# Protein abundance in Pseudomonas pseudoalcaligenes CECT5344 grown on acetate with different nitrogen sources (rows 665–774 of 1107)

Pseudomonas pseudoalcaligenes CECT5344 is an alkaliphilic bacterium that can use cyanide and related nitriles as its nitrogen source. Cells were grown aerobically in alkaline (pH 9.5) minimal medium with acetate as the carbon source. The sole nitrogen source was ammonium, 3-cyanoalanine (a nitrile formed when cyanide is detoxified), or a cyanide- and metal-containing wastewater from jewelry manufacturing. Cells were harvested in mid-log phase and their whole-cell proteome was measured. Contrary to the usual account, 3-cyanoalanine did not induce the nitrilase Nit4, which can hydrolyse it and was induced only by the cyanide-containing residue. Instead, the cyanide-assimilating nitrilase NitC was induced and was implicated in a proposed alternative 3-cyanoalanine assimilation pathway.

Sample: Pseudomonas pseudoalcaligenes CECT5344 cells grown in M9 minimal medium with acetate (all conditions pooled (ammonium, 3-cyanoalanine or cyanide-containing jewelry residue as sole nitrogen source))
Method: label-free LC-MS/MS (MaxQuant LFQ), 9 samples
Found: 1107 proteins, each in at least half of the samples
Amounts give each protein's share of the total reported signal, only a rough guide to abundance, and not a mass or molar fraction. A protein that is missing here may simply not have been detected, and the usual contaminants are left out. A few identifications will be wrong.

{"Gene name": "BN5_2158", "Protein id": "W6RFR9", "Protein name": "YkuD domain-containing protein", "Abundance (%)": 0.02, "Seen in": "9/9"}
{"Gene name": "BN5_0543", "Protein id": "W6QQC6", "Protein name": "Transglutaminase domain-containing protein", "Abundance (%)": 0.02, "Seen in": "9/9"}
{"Gene name": "uup", "Protein id": "W6R0M3", "Protein name": "ATP-binding protein Uup", "Abundance (%)": 0.02, "Seen in": "9/9"}
{"Gene name": "BN5_1695", "Protein id": "W6R1N8", "Protein name": "Acylneuraminate cytidylyltransferase", "Abundance (%)": 0.02, "Seen in": "9/9"}
{"Gene name": "BN5_2354", "Protein id": "W6QY43", "Protein name": "ABC transporter periplasmic protein", "Abundance (%)": 0.02, "Seen in": "9/9"}
{"Gene name": "bcp", "Protein id": "W6QZ60", "Protein name": "Thioredoxin peroxidase", "Abundance (%)": 0.02, "Seen in": "8/9"}
{"Gene name": "cysE", "Protein id": "W6R641", "Protein name": "Serine O-acetyltransferase", "Abundance (%)": 0.02, "Seen in": "9/9"}
{"Gene name": "chpA", "Protein id": "W6QSG2", "Protein name": "Histidine kinase", "Abundance (%)": 0.02, "Seen in": "9/9"}
{"Gene name": "zipA", "Protein id": "W6RGT7", "Protein name": "Cell division protein ZipA", "Abundance (%)": 0.019, "Seen in": "9/9"}
{"Gene name": "ppx", "Protein id": "W6RAI1", "Protein name": "Exopolyphosphatase", "Abundance (%)": 0.019, "Seen in": "9/9"}
{"Gene name": "BN5_2791", "Protein id": "W6R4Q8", "Protein name": "DUF2066 domain-containing protein", "Abundance (%)": 0.019, "Seen in": "9/9"}
{"Gene name": "argS", "Protein id": "W6RAZ6", "Protein name": "Arginine--tRNA ligase", "Abundance (%)": 0.019, "Seen in": "9/9"}
{"Gene name": "ligA", "Protein id": "W6QYM9", "Protein name": "DNA ligase", "Abundance (%)": 0.019, "Seen in": "9/9"}
{"Gene name": "xthA3", "Protein id": "W6R225", "Protein name": "Exodeoxyribonuclease III", "Abundance (%)": 0.019, "Seen in": "7/9"}
{"Gene name": "BN5_1377", "Protein id": "W6QVG3", "Protein name": "Universal stress protein", "Abundance (%)": 0.019, "Seen in": "9/9"}
{"Gene name": "ppkA3", "Protein id": "W6R3P5", "Protein name": "PpkA-related protein", "Abundance (%)": 0.019, "Seen in": "9/9"}
{"Gene name": "rhlB", "Protein id": "W6QUE5", "Protein name": "ATP-dependent RNA helicase RhlB", "Abundance (%)": 0.019, "Seen in": "9/9"}
{"Gene name": "argA", "Protein id": "W6QSC7", "Protein name": "Amino-acid acetyltransferase", "Abundance (%)": 0.019, "Seen in": "8/9"}
{"Gene name": "cheB1", "Protein id": "W6QXH7", "Protein name": "Protein-glutamate methylesterase/protein-glutamine glutaminase", "Abundance (%)": 0.019, "Seen in": "9/9"}
{"Gene name": "glmM", "Protein id": "W6QSQ3", "Protein name": "Phosphoglucosamine mutase", "Abundance (%)": 0.019, "Seen in": "9/9"}
{"Gene name": "lipA", "Protein id": "W6R6W3", "Protein name": "Lipoyl synthase", "Abundance (%)": 0.019, "Seen in": "6/9"}
{"Gene name": "BN5_0219", "Protein id": "W6QS75", "Protein name": "Glyoxalase", "Abundance (%)": 0.019, "Seen in": "9/9"}
{"Gene name": "glnA3", "Protein id": "W6QQT1", "Protein name": "Glutamine synthetase", "Abundance (%)": 0.019, "Seen in": "9/9"}
{"Gene name": "BN5_3235", "Protein id": "W6R622", "Protein name": "Periplasmic oligopeptide-binding protein", "Abundance (%)": 0.018, "Seen in": "6/9"}
{"Gene name": "pslE", "Protein id": "W6RLB1", "Protein name": "Putative tyrosine-protein kinase epsB", "Abundance (%)": 0.018, "Seen in": "9/9"}
{"Gene name": "gst3", "Protein id": "W6QT22", "Protein name": "Glutathione S-transferase", "Abundance (%)": 0.018, "Seen in": "9/9"}
{"Gene name": "ftsY", "Protein id": "W6R805", "Protein name": "Signal recognition particle receptor FtsY", "Abundance (%)": 0.018, "Seen in": "9/9"}
{"Gene name": "senC", "Protein id": "W6QQD2", "Protein name": "Electron transport protein SCO1/SenC", "Abundance (%)": 0.018, "Seen in": "9/9"}
{"Gene name": "panE1", "Protein id": "W6QW39", "Protein name": "2-dehydropantoate 2-reductase", "Abundance (%)": 0.018, "Seen in": "9/9"}
{"Gene name": "thrB", "Protein id": "W6QRT8", "Protein name": "Homoserine kinase", "Abundance (%)": 0.018, "Seen in": "9/9"}
{"Gene name": "BN5_1028", "Protein id": "W6QRS3", "Protein name": "Putative secreted protein", "Abundance (%)": 0.018, "Seen in": "8/9"}
{"Gene name": "asmA", "Protein id": "W6R315", "Protein name": "Uncharacterized protein yhjG", "Abundance (%)": 0.018, "Seen in": "9/9"}
{"Gene name": "surE", "Protein id": "W6QWX7", "Protein name": "5-nucleotidase SurE", "Abundance (%)": 0.018, "Seen in": "9/9"}
{"Gene name": "BN5_3612", "Protein id": "W6RK30", "Protein name": "Putative periplasmic binding protein", "Abundance (%)": 0.018, "Seen in": "9/9"}
{"Gene name": "trmJ", "Protein id": "W6QZF5", "Protein name": "tRNA (cytidine/uridine-2-O-)-methyltransferase TrmJ", "Abundance (%)": 0.018, "Seen in": "9/9"}
{"Gene name": "oxyR3", "Protein id": "W6RLM3", "Protein name": "Hydrogen peroxide-inducible genes activator", "Abundance (%)": 0.018, "Seen in": "9/9"}
{"Gene name": "copS", "Protein id": "W6QVY0", "Protein name": "Sensor protein", "Abundance (%)": 0.018, "Seen in": "9/9"}
{"Gene name": "ispG", "Protein id": "W6R0P8", "Protein name": "4-hydroxy-3-methylbut-2-en-1-yl diphosphate synthase (flavodoxin)", "Abundance (%)": 0.018, "Seen in": "9/9"}
{"Gene name": "ohr", "Protein id": "W6QY00", "Protein name": "Organic hydroperoxide resistance protein", "Abundance (%)": 0.018, "Seen in": "9/9"}
{"Gene name": "infA", "Protein id": "W6REZ4", "Protein name": "Translation initiation factor IF-1", "Abundance (%)": 0.018, "Seen in": "8/9"}
{"Gene name": "uspA1", "Protein id": "W6QY19", "Protein name": "Putative Universal stress protein E", "Abundance (%)": 0.018, "Seen in": "9/9"}
{"Gene name": "BN5_1805", "Protein id": "W6R1W7", "Protein name": "DUF4892 domain-containing protein", "Abundance (%)": 0.018, "Seen in": "9/9"}
{"Gene name": "mreC", "Protein id": "W6QQZ2", "Protein name": "Cell shape-determining protein MreC", "Abundance (%)": 0.018, "Seen in": "7/9"}
{"Gene name": "relA", "Protein id": "W6QUJ2", "Protein name": "GTP pyrophosphokinase", "Abundance (%)": 0.018, "Seen in": "9/9"}
{"Gene name": "BN5_2353", "Protein id": "W6QWP5", "Protein name": "Sel1 repeat family protein", "Abundance (%)": 0.018, "Seen in": "8/9"}
{"Gene name": "fabK", "Protein id": "W6RB31", "Protein name": "Nitronate monooxygenase", "Abundance (%)": 0.017, "Seen in": "9/9"}
{"Gene name": "BN5_0886", "Protein id": "W6QRE4", "Protein name": "Beta-lactamase domain-containing protein", "Abundance (%)": 0.017, "Seen in": "6/9"}
{"Gene name": "fimL", "Protein id": "W6QXR8", "Protein name": "PilL protein", "Abundance (%)": 0.017, "Seen in": "9/9"}
{"Gene name": "BN5_1245", "Protein id": "W6QTN7", "Protein name": "Soluble aldose sugar dehydrogenase yliI", "Abundance (%)": 0.017, "Seen in": "9/9"}
{"Gene name": "pntA1", "Protein id": "W6RLN9", "Protein name": "Proton-translocating NAD(P)(+) transhydrogenase", "Abundance (%)": 0.017, "Seen in": "9/9"}
{"Gene name": "BN5_0260", "Protein id": "W6RAK9", "Protein name": "Putrescine-binding periplasmic protein", "Abundance (%)": 0.017, "Seen in": "7/9"}
{"Gene name": "BN5_2222", "Protein id": "W6QXS8", "Protein name": "Peptide ABC transporter, periplasmic peptide-binding protein", "Abundance (%)": 0.017, "Seen in": "9/9"}
{"Gene name": "BN5_3203", "Protein id": "W6RJ15", "Protein name": "Isochorismatase hydrolase", "Abundance (%)": 0.017, "Seen in": "6/9"}
{"Gene name": "phoU", "Protein id": "W6QP53", "Protein name": "Phosphate-specific transport system accessory protein PhoU", "Abundance (%)": 0.017, "Seen in": "7/9"}
{"Gene name": "mraW", "Protein id": "W6QZY7", "Protein name": "Ribosomal RNA small subunit methyltransferase H", "Abundance (%)": 0.017, "Seen in": "8/9"}
{"Gene name": "pilF", "Protein id": "W6QYB5", "Protein name": "Type IV pilus biogenesis/stability protei", "Abundance (%)": 0.017, "Seen in": "9/9"}
{"Gene name": "astB", "Protein id": "W6QVT5", "Protein name": "N-succinylarginine dihydrolase", "Abundance (%)": 0.017, "Seen in": "9/9"}
{"Gene name": "BN5_1464", "Protein id": "W6QVQ1", "Protein name": "Hydrolase, TatD family", "Abundance (%)": 0.017, "Seen in": "9/9"}
{"Gene name": "astE", "Protein id": "W6QT33", "Protein name": "Succinylglutamate desuccinylase", "Abundance (%)": 0.017, "Seen in": "9/9"}
{"Gene name": "trpB", "Protein id": "W6QRP2", "Protein name": "Tryptophan synthase beta chain", "Abundance (%)": 0.017, "Seen in": "9/9"}
{"Gene name": "BN5_0595", "Protein id": "W6QRS4", "Protein name": "Allophanate hydrolase", "Abundance (%)": 0.017, "Seen in": "8/9"}
{"Gene name": "ibpB", "Protein id": "W6QVR4", "Protein name": "16 kDa heat shock protein B", "Abundance (%)": 0.017, "Seen in": "9/9"}
{"Gene name": "hflX", "Protein id": "W6QY99", "Protein name": "GTPase HflX", "Abundance (%)": 0.017, "Seen in": "9/9"}
{"Gene name": "FabG", "Protein id": "W6QTN8", "Protein name": "Short chain dehydrogenase", "Abundance (%)": 0.017, "Seen in": "9/9"}
{"Gene name": "pmbA", "Protein id": "W6QTR3", "Protein name": "PmbA protein", "Abundance (%)": 0.017, "Seen in": "9/9"}
{"Gene name": "BN5_3768", "Protein id": "W6R7G9", "Protein name": "Aminoglycoside phosphotransferase", "Abundance (%)": 0.017, "Seen in": "8/9"}
{"Gene name": "pyrH", "Protein id": "W6QY40", "Protein name": "Uridylate kinase", "Abundance (%)": 0.017, "Seen in": "9/9"}
{"Gene name": "murE", "Protein id": "W6RJL8", "Protein name": "UDP-N-acetylmuramoyl-L-alanyl-D-glutamate--2,6-diaminopimelate ligase", "Abundance (%)": 0.017, "Seen in": "8/9"}
{"Gene name": "fumC", "Protein id": "W6RE08", "Protein name": "Fumarate hydratase class II", "Abundance (%)": 0.017, "Seen in": "9/9"}
{"Gene name": "BN5_1791", "Protein id": "W6QV73", "Protein name": "Methyl-accepting chemotaxis protein II", "Abundance (%)": 0.017, "Seen in": "9/9"}
{"Gene name": "ilvA", "Protein id": "W6R1H3", "Protein name": "L-threonine dehydratase", "Abundance (%)": 0.017, "Seen in": "9/9"}
{"Gene name": "BN5_1452", "Protein id": "W6R0V4", "Protein name": "23S rRNA accumulation protein YceD", "Abundance (%)": 0.017, "Seen in": "9/9"}
{"Gene name": "lptA", "Protein id": "W6QYY0", "Protein name": "Lipopolysaccharide export system protein LptA", "Abundance (%)": 0.017, "Seen in": "9/9"}
{"Gene name": "BN5_4451", "Protein id": "W6R1N7", "Protein name": "Putative HTH-type transcriptional regulator ykgD", "Abundance (%)": 0.016, "Seen in": "6/9"}
{"Gene name": "cheA", "Protein id": "W6QYU0", "Protein name": "Histidine kinase", "Abundance (%)": 0.016, "Seen in": "9/9"}
{"Gene name": "moeA", "Protein id": "W6QTB1", "Protein name": "Molybdopterin molybdenumtransferase", "Abundance (%)": 0.016, "Seen in": "9/9"}
{"Gene name": "BN5_4452", "Protein id": "W6R9C0", "Protein name": "CMD domain-containing protein", "Abundance (%)": 0.016, "Seen in": "8/9"}
{"Gene name": "BN5_3352", "Protein id": "W6QZM0", "Protein name": "Deoxyribodipyrimidine photo-lyase type I", "Abundance (%)": 0.016, "Seen in": "9/9"}
{"Gene name": "ymbA", "Protein id": "W6QQ78", "Protein name": "Putative lipoprotein", "Abundance (%)": 0.016, "Seen in": "9/9"}
{"Gene name": "BN5_0734", "Protein id": "W6QTQ8", "Protein name": "Ribonuclease G", "Abundance (%)": 0.016, "Seen in": "9/9"}
{"Gene name": "lexA", "Protein id": "W6QU29", "Protein name": "LexA repressor", "Abundance (%)": 0.016, "Seen in": "9/9"}
{"Gene name": "metX", "Protein id": "W6R090", "Protein name": "Homoserine O-succinyltransferase", "Abundance (%)": 0.016, "Seen in": "8/9"}
{"Gene name": "nuoI", "Protein id": "W6R1Z9", "Protein name": "NADH-quinone oxidoreductase subunit I", "Abundance (%)": 0.016, "Seen in": "9/9"}
{"Gene name": "BN5_2278", "Protein id": "W6RG56", "Protein name": "Flavoprotein", "Abundance (%)": 0.016, "Seen in": "9/9"}
{"Gene name": "nadB", "Protein id": "W6RI46", "Protein name": "L-aspartate oxidase", "Abundance (%)": 0.016, "Seen in": "9/9"}
{"Gene name": "metF1", "Protein id": "W6RAR3", "Protein name": "Methylenetetrahydrofolate reductase", "Abundance (%)": 0.016, "Seen in": "9/9"}
{"Gene name": "ubiE", "Protein id": "W6QXX4", "Protein name": "Ubiquinone/menaquinone biosynthesis C-methyltransferase UbiE", "Abundance (%)": 0.016, "Seen in": "9/9"}
{"Gene name": "BN5_2923", "Protein id": "W6QZP7", "Protein name": "Lipoprotein, putative", "Abundance (%)": 0.016, "Seen in": "8/9"}
{"Gene name": "anr", "Protein id": "W6QVX1", "Protein name": "CRP/FNR family transcriptional regulator", "Abundance (%)": 0.016, "Seen in": "9/9"}
{"Gene name": "BN5_0110", "Protein id": "W6QX57", "Protein name": "Diguanylate cyclase", "Abundance (%)": 0.016, "Seen in": "9/9"}
{"Gene name": "glnH", "Protein id": "W6RAA1", "Protein name": "ABC transporter, solute-binding component", "Abundance (%)": 0.016, "Seen in": "6/9"}
{"Gene name": "BN5_4097", "Protein id": "W6R1M3", "Protein name": "Poly(3-hydroxyalkanoate) synthetase", "Abundance (%)": 0.016, "Seen in": "6/9"}
{"Gene name": "mexT1", "Protein id": "W6R2L0", "Protein name": "LysR family transcriptional regulator", "Abundance (%)": 0.016, "Seen in": "8/9"}
{"Gene name": "murG", "Protein id": "W6RJL4", "Protein name": "UDP-N-acetylglucosamine--N-acetylmuramyl-(pentapeptide) pyrophosphoryl-undecaprenol N-acetylglucosamine transferase", "Abundance (%)": 0.016, "Seen in": "7/9"}
{"Gene name": "srmB", "Protein id": "W6R5F7", "Protein name": "DEAD/DEAH box helicase domain-containing protein", "Abundance (%)": 0.016, "Seen in": "9/9"}
{"Gene name": "dcd", "Protein id": "W6QYH1", "Protein name": "dCTP deaminase", "Abundance (%)": 0.015, "Seen in": "8/9"}
{"Gene name": "BN5_2794", "Protein id": "W6RHP8", "Protein name": "Dehydrogenase", "Abundance (%)": 0.015, "Seen in": "9/9"}
{"Gene name": "BN5_3301", "Protein id": "W6R660", "Protein name": "ATP-binding protein", "Abundance (%)": 0.015, "Seen in": "9/9"}
{"Gene name": "BN5_3347", "Protein id": "W6QZL6", "Protein name": "NAD-dependent epimerase/dehydratase", "Abundance (%)": 0.015, "Seen in": "7/9"}
{"Gene name": "nagZ", "Protein id": "W6QST2", "Protein name": "Beta-hexosaminidase", "Abundance (%)": 0.015, "Seen in": "9/9"}
{"Gene name": "BN5_3524", "Protein id": "W6R6R8", "Protein name": "Transcriptional regulator, XRE family", "Abundance (%)": 0.015, "Seen in": "8/9"}
{"Gene name": "hemF", "Protein id": "W6QRM5", "Protein name": "Oxygen-dependent coproporphyrinogen-III oxidase", "Abundance (%)": 0.015, "Seen in": "9/9"}
{"Gene name": "mfd", "Protein id": "W6QVH9", "Protein name": "Transcription-repair-coupling factor", "Abundance (%)": 0.015, "Seen in": "9/9"}
{"Gene name": "dnaA", "Protein id": "W6QQ64", "Protein name": "Chromosomal replication initiator protein DnaA", "Abundance (%)": 0.015, "Seen in": "9/9"}
{"Gene name": "apeB", "Protein id": "W6QYX8", "Protein name": "Probable M18 family aminopeptidase 2", "Abundance (%)": 0.015, "Seen in": "9/9"}
{"Gene name": "mdoG", "Protein id": "W6QTL6", "Protein name": "Glucans biosynthesis protein G", "Abundance (%)": 0.015, "Seen in": "9/9"}
{"Gene name": "BN5_3505", "Protein id": "W6R017", "Protein name": "Arabinose 5-phosphate isomerase", "Abundance (%)": 0.015, "Seen in": "7/9"}
{"Gene name": "ABC.PA.A", "Protein id": "W6RL63", "Protein name": "Amino acid ABC transporter, ATP-binding protein", "Abundance (%)": 0.015, "Seen in": "9/9"}
{"Gene name": "speA", "Protein id": "W6QQJ3", "Protein name": "Biosynthetic arginine decarboxylase", "Abundance (%)": 0.015, "Seen in": "9/9"}
{"Gene name": "rpsS", "Protein id": "W6RKF0", "Protein name": "30S ribosomal protein S19", "Abundance (%)": 0.015, "Seen in": "8/9"}